Neurospora crassa cot-2 (Glucan synthesis regulatory protein)

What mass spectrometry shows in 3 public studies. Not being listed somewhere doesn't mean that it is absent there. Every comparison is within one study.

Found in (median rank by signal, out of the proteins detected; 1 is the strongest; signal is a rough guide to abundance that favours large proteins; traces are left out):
* cultured cells; rank 1600 of 3200 (2 studies, 860 to 2400)
* mycelium; rank 2400 of 3600 (1 study)
* conidia; rank 2400 of 3600 (1 study)